Proteome of mouse small intestinal organoids lacking CDK19 (vehicle-treated) (rows 1–267 of 2672)

Small intestinal organoids were grown from mice that carry a tamoxifen-inducible, gut-epithelium-specific Cre (Villin-CreERT2) with floxed Cdk8 and a germline Cdk19 knockout. CDK8 and CDK19 are the redundant kinases of the Mediator complex's kinase module. These organoids received only the ethanol vehicle, so CDK8 is still present and they serve as the baseline for the double knockout.

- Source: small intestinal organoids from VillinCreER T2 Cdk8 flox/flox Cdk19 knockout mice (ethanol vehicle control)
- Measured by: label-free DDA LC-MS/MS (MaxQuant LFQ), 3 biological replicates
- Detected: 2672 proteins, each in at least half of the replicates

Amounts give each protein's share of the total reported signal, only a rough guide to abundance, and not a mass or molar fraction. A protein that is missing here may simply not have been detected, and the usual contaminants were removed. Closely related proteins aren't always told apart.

- Actg1 (Actin, cytoplasmic 2) [P63260]; 3%
- Krt19 (Keratin, type I cytoskeletal 19) [P19001]; 2.5%
- Krt8 (Keratin, type II cytoskeletal 8) [P11679]; 2.3%
- H2bc14/H2bc3/H2bc9/… (Histone H2B type 1-M) [P10854]; 1.9%
- Aldob (Fructose-bisphosphate aldolase B) [Q91Y97]; 1.3%
- Eef1a1 (Elongation factor 1-alpha 1) [P10126]; 1.3%
- Gapdh (Glyceraldehyde-3-phosphate dehydrogenase) [P16858]; 1.2%
- Hspd1 (60 kDa heat shock protein, mitochondrial) [P63038]; 1.1%
- Hspa8 (Heat shock cognate 71 kDa protein) [P63017]; 1%
- H2ax (Histone H2AX) [P27661]; 1%
- Lgals2 (Galectin-2) [Q9CQW5]; 0.97%
- Hsp90ab1 (Heat shock protein HSP 90-beta) [P11499]; 0.89%
- Eno1 (Alpha-enolase) [P17182]; 0.85%
- Aldoa (Fructose-bisphosphate aldolase A) [P05064]; 0.79%
- Lyz1 (Lysozyme C-1) [P17897]; 0.78%
- P4hb (Protein disulfide-isomerase) [P09103]; 0.76%
- Myh9 (Myosin-9) [Q8VDD5]; 0.76%
- Pkm (Pyruvate kinase PKM) [P52480]; 0.76%
- Atp5f1b (ATP synthase F(1) complex catalytic subunit beta, mitochondrial) [P56480]; 0.75%
- Tubb4b/Tubb4a (Tubulin beta-4B chain) [P68372]; 0.72%
- H1-2 (Histone H1.2) [P15864]; 0.68%
- Anxa4 (Annexin A4) [P97429]; 0.67%
- Oat (Ornithine aminotransferase, mitochondrial) [P29758]; 0.6%
- Ppia (Peptidyl-prolyl cis-trans isomerase A) [P17742]; 0.58%
- Cps1 (Carbamoyl-phosphate synthase [ammonia], mitochondrial) [Q8C196]; 0.56%
- Aldh1b1 (Aldehyde dehydrogenase X, mitochondrial) [Q9CZS1]; 0.55%
- Ldha (L-lactate dehydrogenase A chain) [P06151]; 0.55%
- Prdx1 (Peroxiredoxin-1) [P35700]; 0.55%
- Atp1a1 (Sodium/potassium-transporting ATPase subunit alpha-1) [Q8VDN2]; 0.54%
- Hspa5 (Endoplasmic reticulum chaperone BiP) [P20029]; 0.52%
- Krt18 (Keratin, type I cytoskeletal 18) [P05784]; 0.52%
- Tuba1c (Tubulin alpha-1C chain) [P68373]; 0.5%
- Pdia3 (Protein disulfide-isomerase A3) [P27773]; 0.49%
- Atp5f1a (ATP synthase F(1) complex subunit alpha, mitochondrial) [Q03265]; 0.49%
- Pgk1 (Phosphoglycerate kinase 1) [P09411]; 0.48%
- Calr (Calreticulin) [P14211]; 0.48%
- H4c1 (Histone H4) [P62806]; 0.46%
- H312 (Histone H3.2) [Q6LBE8]; 0.45%
- Tpi1 (Triosephosphate isomerase) [P17751]; 0.43%
- Lgals4 (Galectin-4) [Q8K419]; 0.42%
- Tkfc (Triokinase/FMN cyclase) [Q8VC30]; 0.42%
- Eef2 (Elongation factor 2) [P58252]; 0.42%
- Hnrnpa2b1 (Heterogeneous nuclear ribonucleoproteins A2/B1) [O88569]; 0.4%
- Hsp90b1 (Endoplasmin) [P08113]; 0.39%
- Ncl (Nucleolin) [P09405]; 0.39%
- Mdh2 (Malate dehydrogenase, mitochondrial) [P08249]; 0.39%
- Tkt (Transketolase) [P40142]; 0.37%
- Actn4 (Alpha-actinin-4) [P57780]; 0.36%
- Npm1 (Nucleophosmin) [Q61937]; 0.36%
- Cse1l (Exportin-2) [Q9ERK4]; 0.35%
- Anxa2 (Annexin A2) [P07356]; 0.34%
- Hspa9 (Stress-70 protein, mitochondrial) [P38647]; 0.33%
- Vil1 (Villin-1) [Q62468]; 0.33%
- Cdh17 (Cadherin-17) [Q9R100]; 0.33%
- Rps27a (Ubiquitin-ribosomal protein eS31 fusion protein) [P62983]; 0.32%
- Defa8/Defa7/Defa3/… (Alpha-defensin 8) [P50706]; 0.32%
- Txn (Thioredoxin) [P10639]; 0.3%
- Hnrnpk (Heterogeneous nuclear ribonucleoprotein K) [P61979]; 0.29%
- Cfl1 (Cofilin-1) [P18760]; 0.29%
- Gstp1 (Glutathione S-transferase P 1) [P19157]; 0.28%
- Vcp (Transitional endoplasmic reticulum ATPase) [Q01853]; 0.28%
- Hnrnpa3 (Heterogeneous nuclear ribonucleoprotein A3) [Q8BG05]; 0.27%
- Rplp2 (Large ribosomal subunit protein P2) [P99027]; 0.26%
- Aco2 (Aconitate hydratase, mitochondrial) [Q99KI0]; 0.26%
- Slc25a5 (ADP/ATP translocase 2) [P51881]; 0.25%
- Cltc (Clathrin heavy chain 1) [Q68FD5]; 0.24%
- Hnrnpu (Heterogeneous nuclear ribonucleoprotein U) [Q8VEK3]; 0.24%
- Sptan1 (Spectrin alpha chain, non-erythrocytic 1) [P16546]; 0.23%
- Aldh1a1 (Aldehyde dehydrogenase 1A1) [P24549]; 0.23%
- Krt7 (Keratin, type II cytoskeletal 7) [Q9DCV7]; 0.22%
- Gpi (Glucose-6-phosphate isomerase) [P06745]; 0.22%
- Ywhae (14-3-3 protein epsilon) [P62259]; 0.22%
- Canx (Calnexin) [P35564]; 0.22%
- Eef1d (Elongation factor 1-delta) [P57776]; 0.21%
- Myh14 (Myosin-14) [Q6URW6]; 0.21%
- Pgam1 (Phosphoglycerate mutase 1) [Q9DBJ1]; 0.21%
- H1-5 (Histone H1.5) [P43276]; 0.2%
- Pgd (6-phosphogluconate dehydrogenase, decarboxylating) [Q9DCD0]; 0.2%
- Ywhaz (14-3-3 protein zeta/delta) [P63101]; 0.2%
- Mttp (Microsomal triglyceride transfer protein large subunit) [O08601]; 0.2%
- Fasn (Fatty acid synthase) [P19096]; 0.2%
- Calm3/Calm2/Calm1 (Calmodulin-3) [P0DP28]; 0.2%
- Itln1 (Intelectin-1a) [O88310]; 0.2%
- Pcbp1 (Poly(rC)-binding protein 1) [P60335]; 0.2%
- Hmgb1 (High mobility group protein B1) [P63158]; 0.19%
- Sptbn1 (Spectrin beta chain, non-erythrocytic 1) [Q62261]; 0.19%
- Rpsa (Small ribosomal subunit protein uS2) [P14206]; 0.19%
- Flnb (Filamin-B) [Q80X90]; 0.19%
- Gsta1 (Glutathione S-transferase A1) [P13745]; 0.19%
- Eif4a1 (Eukaryotic initiation factor 4A-I) [P60843]; 0.19%
- Ckmt1 (Creatine kinase U-type, mitochondrial) [P30275]; 0.18%
- Ptma (Prothymosin alpha) [P26350]; 0.18%
- Epcam (Epithelial cell adhesion molecule) [Q99JW5]; 0.18%
- Cyb5a (Cytochrome b5) [P56395]; 0.18%
- Ctnna1 (Catenin alpha-1) [P26231]; 0.17%
- Muc2 (Mucin-2) [Q80Z19]; 0.17%
- Ces2e (Pyrethroid hydrolase Ces2e) [Q8BK48]; 0.17%
- Atp1b1 (Sodium/potassium-transporting ATPase subunit beta-1) [P14094]; 0.17%
- Prdx6 (Peroxiredoxin-6) [O08709]; 0.17%
- Aldh2 (Aldehyde dehydrogenase, mitochondrial) [P47738]; 0.17%
- Cndp2 (Cytosolic non-specific dipeptidase) [Q9D1A2]; 0.16%
- Rps3a (Small ribosomal subunit protein eS1) [P97351]; 0.16%
- Hspe1 (10 kDa heat shock protein, mitochondrial) [Q64433]; 0.16%
- Dbi (Acyl-CoA-binding protein) [P31786]; 0.16%
- Mif (Macrophage migration inhibitory factor) [P34884]; 0.16%
- Uqcrc1 (Cytochrome b-c1 complex subunit 1, mitochondrial) [Q9CZ13]; 0.16%
- Stip1 (Stress-induced-phosphoprotein 1) [Q60864]; 0.16%
- Rps3 (Small ribosomal subunit protein uS3) [P62908]; 0.16%
- Tubb5 (Tubulin beta-5 chain) [P99024]; 0.16%
- Gsto1 (Glutathione S-transferase omega-1) [O09131]; 0.16%
- Taldo1 (Transaldolase) [Q93092]; 0.15%
- Sod1 (Superoxide dismutase [Cu-Zn]) [P08228]; 0.15%
- Ugdh (UDP-glucose 6-dehydrogenase) [O70475]; 0.15%
- Eif5a (Eukaryotic translation initiation factor 5A-1) [P63242]; 0.15%
- Sdha (Succinate dehydrogenase [ubiquinone] flavoprotein subunit, mitochondrial) [Q8K2B3]; 0.15%
- Set (Protein SET) [Q9EQU5]; 0.15%
- Lmnb1 (Lamin-B1) [P14733]; 0.15%
- Myl6 (Myosin light polypeptide 6) [Q60605]; 0.15%
- Agr2 (Anterior gradient protein 2 homolog) [O88312]; 0.15%
- Hmgb2 (High mobility group protein B2) [P30681]; 0.15%
- Idh1 (Isocitrate dehydrogenase [NADP] cytoplasmic) [O88844]; 0.15%
- Rplp0 (Large ribosomal subunit protein uL10) [P14869]; 0.15%
- Actbl2 (Beta-actin-like protein 2) [Q8BFZ3]; 0.15%
- Eef1g (Elongation factor 1-gamma) [Q9D8N0]; 0.14%
- Plcb3 (1-phosphatidylinositol 4,5-bisphosphate phosphodiesterase beta-3) [P51432]; 0.14%
- Hnrnpf (Heterogeneous nuclear ribonucleoprotein F) [Q9Z2X1]; 0.14%
- Pfn1 (Profilin-1) [P62962]; 0.14%
- Rpl4 (Large ribosomal subunit protein uL4) [Q9D8E6]; 0.14%
- Serbp1 (SERPINE1 mRNA-binding protein 1) [Q9CY58]; 0.14%
- H1-4 (Histone H1.4) [P43274]; 0.14%
- Eppk1 (Epiplakin) [Q8R0W0]; 0.14%
- Cct2 (T-complex protein 1 subunit beta) [P80314]; 0.14%
- Tspan8 (Tetraspanin-8) [Q8R3G9]; 0.13%
- Hnrnpm (Heterogeneous nuclear ribonucleoprotein M) [Q9D0E1]; 0.13%
- Rpl3 (Large ribosomal subunit protein uL3) [P27659]; 0.13%
- Atp5pd (ATP synthase peripheral stalk subunit d, mitochondrial) [Q9DCX2]; 0.13%
- Ybx1 (Y-box-binding protein 1) [P62960]; 0.13%
- Nme1 (Nucleoside diphosphate kinase A) [P15532]; 0.13%
- Olfm4 (Olfactomedin-4) [Q3UZZ4]; 0.13%
- Rps12 (Small ribosomal subunit protein eS12) [P63323]; 0.13%
- Rpl12 (Large ribosomal subunit protein uL11) [P35979]; 0.13%
- Rps4x (Small ribosomal subunit protein eS4) [P62702]; 0.13%
- Krt20 (Keratin, type I cytoskeletal 20) [Q9D312]; 0.13%
- Ganab (Neutral alpha-glucosidase AB) [Q8BHN3]; 0.13%
- Sfpq (Splicing factor, proline- and glutamine-rich) [Q8VIJ6]; 0.12%
- Anxa13 (Annexin A13) [Q99JG3]; 0.12%
- Pdia4 (Protein disulfide-isomerase A4) [P08003]; 0.12%
- Cyb5b (Cytochrome b5 type B) [Q9CQX2]; 0.12%
- Tff3 (Trefoil factor 3) [Q62395]; 0.12%
- Phb1 (Prohibitin 1) [P67778]; 0.12%
- Vdac1 (Non-selective voltage-gated ion channel VDAC1) [Q60932]; 0.12%
- Rps2 (Small ribosomal subunit protein uS5) [P25444]; 0.12%
- Ces2a (Pyrethroid hydrolase Ces2a) [Q8QZR3]; 0.12%
- Eef1b (Elongation factor 1-beta) [O70251]; 0.12%
- Cat (Catalase) [P24270]; 0.12%
- Rrbp1 (Ribosome-binding protein 1) [Q99PL5]; 0.12%
- Gstm1 (Glutathione S-transferase Mu 1) [P10649]; 0.11%
- Pebp1 (Phosphatidylethanolamine-binding protein 1) [P70296]; 0.11%
- Rplp1 (Large ribosomal subunit protein P1) [P47955]; 0.11%
- Ndrg1 (Protein NDRG1) [Q62433]; 0.11%
- Hsp90aa1 (Heat shock protein HSP 90-alpha) [P07901]; 0.11%
- Hnrnpl (Heterogeneous nuclear ribonucleoprotein L) [Q8R081]; 0.11%
- Rack1 (Small ribosomal subunit protein RACK1) [P68040]; 0.11%
- Pklr (Pyruvate kinase PKLR) [P53657]; 0.11%
- Prkcsh (Glucosidase 2 subunit beta) [O08795]; 0.11%
- Hnrnph1 (Heterogeneous nuclear ribonucleoprotein H) [O35737]; 0.11%
- Lmna (Prelamin-A/C) [P48678]; 0.11%
- Mdh1 (Malate dehydrogenase, cytoplasmic) [P14152]; 0.11%
- Rpl6 (Large ribosomal subunit protein eL6) [P47911]; 0.11%
- Acsl5 (Long-chain-fatty-acid--CoA ligase 5) [Q8JZR0]; 0.11%
- Acaa2 (3-ketoacyl-CoA thiolase, mitochondrial) [Q8BWT1]; 0.11%
- Rps18 (Small ribosomal subunit protein uS13) [P62270]; 0.11%
- Uba1 (Ubiquitin-like modifier-activating enzyme 1) [Q02053]; 0.11%
- Cct8 (T-complex protein 1 subunit theta) [P42932]; 0.1%
- Kpnb1 (Importin subunit beta-1) [P70168]; 0.1%
- Tufm (Elongation factor Tu, mitochondrial) [Q8BFR5]; 0.1%
- Hyou1 (Hypoxia up-regulated protein 1) [Q9JKR6]; 0.1%
- Ahcy (Adenosylhomocysteinase) [P50247]; 0.1%
- Dstn (Destrin) [Q9R0P5]; 0.1%
- Pls1 (Plastin-1) [Q3V0K9]; 0.1%
- Rpl7a (Large ribosomal subunit protein eL8) [P12970]; 0.1%
- Uqcrc2 (Cytochrome b-c1 complex subunit 2, mitochondrial) [Q9DB77]; 0.1%
- Hnrnpa1 (Heterogeneous nuclear ribonucleoprotein A1) [P49312]; 0.1%
- Cct5 (T-complex protein 1 subunit epsilon) [P80316]; 0.1%
- Cct3 (T-complex protein 1 subunit gamma) [P80318]; 0.1%
- Ctnnd1 (Catenin delta-1) [P30999]; 0.1%
- Pabpc1 (Polyadenylate-binding protein 1) [P29341]; 0.099%
- Ak2 (Adenylate kinase 2, mitochondrial) [Q9WTP6]; 0.099%
- Rpl7 (Large ribosomal subunit protein uL30) [P14148]; 0.097%
- Rpn1 (Dolichyl-diphosphooligosaccharide--protein glycosyltransferase subunit 1) [Q91YQ5]; 0.096%
- Iqgap1 (Ras GTPase-activating-like protein IQGAP1) [Q9JKF1]; 0.093%
- Aldh18a1 (Delta-1-pyrroline-5-carboxylate synthase) [Q9Z110]; 0.093%
- Trim28 (Transcription intermediary factor 1-beta) [Q62318]; 0.093%
- Etfa (Electron transfer flavoprotein subunit alpha, mitochondrial) [Q99LC5]; 0.093%
- Myl12b/Myl9 (Myosin regulatory light chain 12B) [Q3THE2]; 0.093%
- Cct6a (T-complex protein 1 subunit zeta) [P80317]; 0.092%
- Naaladl1 (Aminopeptidase NAALADL1) [Q7M758]; 0.092%
- Muc13 (Mucin-13) [P19467]; 0.091%
- Hadh (Hydroxyacyl-coenzyme A dehydrogenase, mitochondrial) [Q61425]; 0.09%
- Gdi2 (Rab GDP dissociation inhibitor beta) [Q61598]; 0.09%
- Hspa4 (Heat shock 70 kDa protein 4) [Q61316]; 0.09%
- Actn1 (Alpha-actinin-1) [Q7TPR4]; 0.09%
- Vdac2 (Non-selective voltage-gated ion channel VDAC2) [Q60930]; 0.09%
- Pdia6 (Protein disulfide-isomerase A6) [Q922R8]; 0.089%
- Gpd2 (Glycerol-3-phosphate dehydrogenase, mitochondrial) [Q64521]; 0.088%
- Atp2a2 (Sarcoplasmic/endoplasmic reticulum calcium ATPase 2) [O55143]; 0.087%
- S100a6 (Protein S100-A6) [P14069]; 0.087%
- Cct4 (T-complex protein 1 subunit delta) [P80315]; 0.087%
- Atp5po (ATP synthase peripheral stalk subunit OSCP, mitochondrial) [Q9DB20]; 0.087%
- Dync1h1 (Cytoplasmic dynein 1 heavy chain 1) [Q9JHU4]; 0.087%
- Banf1 (Barrier-to-autointegration factor) [O54962]; 0.087%
- Plec (Plectin) [Q9QXS1]; 0.086%
- Snd1 (Staphylococcal nuclease domain-containing protein 1) [Q78PY7]; 0.086%
- Eif3a (Eukaryotic translation initiation factor 3 subunit A) [P23116]; 0.085%
- Crip1 (Cysteine-rich protein 1) [P63254]; 0.085%
- Ddx5 (Probable ATP-dependent RNA helicase DDX5) [Q61656]; 0.085%
- Hadha (Trifunctional enzyme subunit alpha, mitochondrial) [Q8BMS1]; 0.085%
- Pdlim1 (PDZ and LIM domain protein 1) [O70400]; 0.084%
- Rps5 (Small ribosomal subunit protein uS7) [P97461]; 0.084%
- Shmt2 (Serine hydroxymethyltransferase, mitochondrial) [Q9CZN7]; 0.083%
- Prdx2 (Peroxiredoxin-2) [Q61171]; 0.082%
- Cs (Citrate synthase, mitochondrial) [Q9CZU6]; 0.081%
- Rpl5 (Large ribosomal subunit protein uL18) [P47962]; 0.081%
- Cdh1 (Cadherin-1) [P09803]; 0.081%
- Hnrnpab (Heterogeneous nuclear ribonucleoprotein A/B) [Q99020]; 0.08%
- Ces2c (Acylcarnitine hydrolase) [Q91WG0]; 0.08%
- Pa2g4 (Proliferation-associated protein 2G4) [P50580]; 0.079%
- Ran/Rasl2-9 (GTP-binding nuclear protein Ran) [P62827]; 0.079%
- Fh (Fumarate hydratase, mitochondrial) [P97807]; 0.078%
- Mybbp1a (Myb-binding protein 1A) [Q7TPV4]; 0.078%
- Rps25 (Small ribosomal subunit protein eS25) [P62852]; 0.077%
- Nme2 (Nucleoside diphosphate kinase B) [Q01768]; 0.077%
- Cox4i1 (Cytochrome c oxidase subunit 4 isoform 1, mitochondrial) [P19783]; 0.077%
- Serpinb1a (Leukocyte elastase inhibitor A) [Q9D154]; 0.077%
- Ppa1 (Inorganic pyrophosphatase) [Q9D819]; 0.076%
- Ugt1a7 (UDP-glucuronosyltransferase 1A7) [Q6ZQM8]; 0.076%
- Mvp (Major vault protein) [Q9EQK5]; 0.076%
- Ptbp1 (Polypyrimidine tract-binding protein 1) [P17225]; 0.075%
- Fabp1 (Fatty acid-binding protein, liver) [P12710]; 0.074%
- Gfpt1 (Glutamine--fructose-6-phosphate aminotransferase [isomerizing] 1) [P47856]; 0.074%
- Cct7 (T-complex protein 1 subunit eta) [P80313]; 0.074%
- Rps20 (Small ribosomal subunit protein uS10) [P60867]; 0.074%
- Tagln2 (Transgelin-2) [Q9WVA4]; 0.074%
- Ppp2r1a (Serine/threonine-protein phosphatase 2A 65 kDa regulatory subunit A alpha isoform) [Q76MZ3]; 0.074%
- Rpl8 (Large ribosomal subunit protein uL2) [P62918]; 0.073%
- Scp2 (Sterol carrier protein 2) [P32020]; 0.073%
- Ddx39b (Spliceosome RNA helicase Ddx39b) [Q9Z1N5]; 0.072%
- Idh3a (Isocitrate dehydrogenase [NAD] subunit alpha, mitochondrial) [Q9D6R2]; 0.072%
- Fus (RNA-binding protein FUS) [P56959]; 0.072%
- Dsp (Desmoplakin) [E9Q557]; 0.072%
- Dpysl2 (Dihydropyrimidinase-related protein 2) [O08553]; 0.071%
- Defa20 (Alpha-defensin 20) [Q45VN2]; 0.071%
- Maoa (Amine oxidase [flavin-containing] A) [Q64133]; 0.071%
- Anp32a (Acidic leucine-rich nuclear phosphoprotein 32 family member A) [O35381]; 0.071%
- Rps14 (Small ribosomal subunit protein uS11) [P62264]; 0.071%
- Ndufs1 (NADH-ubiquinone oxidoreductase 75 kDa subunit, mitochondrial) [Q91VD9]; 0.071%
- Fkbp4 (Peptidyl-prolyl cis-trans isomerase FKBP4) [P30416]; 0.071%
- Cox5a (Cytochrome c oxidase subunit 5A, mitochondrial) [P12787]; 0.071%
- Atic (Bifunctional purine biosynthesis protein ATIC) [Q9CWJ9]; 0.07%
- Tmpo (Lamina-associated polypeptide 2, isoforms alpha/zeta) [Q61033]; 0.07%
- Ezr (Ezrin) [P26040]; 0.069%
- Cmpk1 (UMP-CMP kinase) [Q9DBP5]; 0.069%
- Rpl18 (Large ribosomal subunit protein eL18) [P35980]; 0.069%
- Khsrp (Far upstream element-binding protein 2) [Q3U0V1]; 0.069%
- Eprs1 (Bifunctional glutamate/proline--tRNA ligase) [Q8CGC7]; 0.069%
- Anxa11 (Annexin A11) [P97384]; 0.068%
- Mthfd1 (C-1-tetrahydrofolate synthase, cytoplasmic) [Q922D8]; 0.068%

Epithelial cytoskeleton proteins such as keratins 8, 19 and 18 rank near the top alongside glycolytic enzymes and chaperones. Enterocyte metabolic enzymes (aldolase B, carbamoyl-phosphate synthase 1, ornithine aminotransferase) and the Paneth-cell product lysozyme C-1 point to a mix of absorptive and secretory cell types. Organoids are embedded in a basement-membrane matrix from a mouse tumour, so some matrix proteins in the lysate may come from the culture scaffold and not the cells.